**NLGN3, Neuroligin-3 in Homo sapiens [Q9NZ94]**

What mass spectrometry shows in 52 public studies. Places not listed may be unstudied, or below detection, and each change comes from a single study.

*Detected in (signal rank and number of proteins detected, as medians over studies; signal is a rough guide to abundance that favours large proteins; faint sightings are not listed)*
NT2-D1 cells — #180 of 5000 (1 study)
hippocampal graft (Homo sapiens with Mus musculus) — #1700 of 7600 (1 study)
brain organoids (Homo sapiens with Oropouche virus) — #1600 of 5200 (1 study)
prefrontal cortex — #2200 of 8500 (1 study)
brain — #2300 of 5700 (2 studies, 1800 to 2800)
temporal cortex — #2200 of 4800 (2 studies, 1900 to 2600)
frontal cortex — #2500 of 5500 (2 studies, 2400 to 2600)
iPSC-derived cortical neurons — #2500 of 5500 (2 studies, 1800 to 3200)
cortical organoids — #2700 of 6100 (1 study)
premotor cortex — #2200 of 3700 (1 study)
cerebral organoids — #3100 of 6900 (2 studies, 1500 to 4600)
iPSC-derived neural cells — #3400 of 8300 (1 study)
CA1 region of hippocampus — #2800 of 5300 (1 study)
differentiated neural progenitor cells — #3100 of 5900 (1 study)
cerebellum — #2600 of 3700 (1 study)
medulloblastoma — #3800 of 8200 (1 study)
medulloblastoma tumor — #3800 of 8300 (1 study)
iPSC-derived dopaminergic neurons — #4000 of 8800 (1 study)
hippocampus — #3100 of 5300 (1 study)
white matter — #3600 of 6900 (1 study)
pluripotent stem cell-derived neurons — #2700 of 4100 (1 study)
entorhinal cortex — #3000 of 4800 (1 study)
telencephalic organoids — #3400 of 5900 (1 study)
high-grade glioma — #3000 of 4600 (1 study)
midbrain organoids — #3000 of 4400 (2 studies, 1600 to 4400)
iPSC-derived neurons — #3800 of 6900 (3 studies, 3000 to 4200)
iPSC-derived midbrain dopaminergic neurons — #3800 of 6800 (2 studies, 3100 to 4500)
dentate gyrus — #3300 of 4900 (1 study)
cerebral cortex — #3700 of 5600 (3 studies, 2400 to 3700)
iPSC-derived midbrain progenitor cells — #4200 of 6700 (1 study)
SH-SY5Y cells — #5800 of 8700 (1 study)
Mast97 cells — #5900 of 8700 (1 study)
iPSC-derived cardiomyocytes — #7400 of 11000 (1 study)

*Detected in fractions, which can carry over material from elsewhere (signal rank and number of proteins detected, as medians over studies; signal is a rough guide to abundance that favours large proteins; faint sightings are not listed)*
Man-13 embryonic stem cells, culture medium — #690 of 2300 (1 study)

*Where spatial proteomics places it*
plasma membrane — iNeurons

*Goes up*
14 days of differentiation (PBS) vs undifferentiated — human neural stem cells differentiated in culture for 14 days vs human neural stem cells in culture — 2.7x (n=3)
day 21 of neuronal differentiation vs undifferentiated iPSCs — human KOLF2.1J iPSCs differentiated into neurons in culture — 2.1x (n=5)
day 28 of neuronal differentiation vs undifferentiated iPSCs — human KOLF2.1J iPSCs differentiated into neurons in culture — 2x (n=5)
day 3 vs day 0 of neuronal induction, 2D culture — human ReNcell neural stem cells differentiated into neurons — 3.4x (n=2)
day 8 vs day 0 of neuronal induction, 2D culture — human ReNcell neural stem cells differentiated into neurons — 4.7x (n=2)
day 18 vs day 0 of neuronal induction, 2D culture — human ReNcell neural stem cells differentiated into neurons — 4.7x (n=2)
day 3 vs day 0 of neuronal induction, 3D culture — human ReNcell neural stem cells differentiated into neurons — 1.6x (n=2); this study has 2 more such comparisons
differentiated vs undifferentiated, wild type — human SH-SY5Y neuroblastoma cells — quantified only in Diff WT (n=3)
heterozygous USP7 knockout vs wild type, differentiated — human SH-SY5Y neuroblastoma cells — 2.6x (n=3)
retinoic acid in 10% FBS for 6 days vs undifferentiated — human SH-SY5Y neuroblastoma cells — 3.8x (n=3)
8 days vs 0 min of differentiation — human pluripotent stem cells differentiating into cerebral organoids — 1.7x (n=4)
tRNALeu(TAA) transfection vs no tRNA, both with 100 nM camptothecin — human TOV-112D ovarian cancer cells treated with transfection reagent — 1.9x (n=3)

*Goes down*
vaccinia virus infection (18 h) vs mock — human HFFF-TERT fibroblasts, cell-surface glycoprotein enrichment — 1.9x (n=2)
day 1 vs day 0 of neuronal differentiation — H9 human embryonic stem cells differentiating into induced neurons by NGN2 induction — 4.5x (n=2)
day 2 vs day 0 of neuronal differentiation — H9 human embryonic stem cells differentiating into induced neurons by NGN2 induction — 6.8x (n=2)
day 4 vs day 0 of neuronal differentiation — H9 human embryonic stem cells differentiating into induced neurons by NGN2 induction — 7x (n=2)
day 6 vs day 0 of neuronal differentiation — H9 human embryonic stem cells differentiating into induced neurons by NGN2 induction — 6.4x (n=2); this study has 3 more such comparisons
TNFα and IL-1β stimulation (14 days) vs unstimulated — small extracellular vesicles from the supernatant of human iPSC-derived astrocytes — quantified only in resting D14 (n=5)
day 3 of neuronal differentiation vs undifferentiated iPSCs — human KOLF2.1J iPSCs differentiated into neurons in culture — 7x (n=5)
day 7 of neuronal differentiation vs undifferentiated iPSCs — human KOLF2.1J iPSCs differentiated into neurons in culture — quantified only in day 0 (n=5)
day 10 of neuronal differentiation vs undifferentiated iPSCs — human KOLF2.1J iPSCs differentiated into neurons in culture — 3.4x (n=5)
HSV-1 (MOI 0.1, 5 days) vs mock infection — human iPSC-derived (KOLF2.1J) neurons differentiated for 21 days — 2x (n=3)
HSV-1 (MOI 1, 5 days) vs mock infection — human iPSC-derived (KOLF2.1J) neurons differentiated for 21 days — 2x (n=3)

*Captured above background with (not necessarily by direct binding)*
endocytosed biotinylated capture vs control capture, hypoxia — streptavidin pull-downs from patient-derived glioblastoma culture U3047MG — 16x (n=3)
surface-biotinylated capture vs control capture, hypoxia — streptavidin pull-downs from patient-derived glioblastoma culture U3017MG — 23x (n=3)
endocytosed biotinylated capture vs control capture, hypoxia — streptavidin pull-downs from patient-derived glioblastoma culture U3017MG — 16x (n=3)

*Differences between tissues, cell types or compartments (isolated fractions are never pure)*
isolated cerebral vessels vs bulk cortical tissue — cortical brain tissue of healthy adult humans — 7.7x lower (n=4)

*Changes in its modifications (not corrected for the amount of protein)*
S745 phosphorylation (Q9NZ94): 1 day vs 0 min of differentiation — human pluripotent stem cells differentiating into cerebral organoids — 1.3x higher (n=4)
S745 phosphorylation (Q9NZ94): 8 days vs 0 min of differentiation — human pluripotent stem cells differentiating into cerebral organoids — 1.7x higher (n=4)
T795 phosphorylation (Q9NZ94): 8 days vs 0 min of differentiation — human pluripotent stem cells differentiating into cerebral organoids — 2.1x higher (n=4)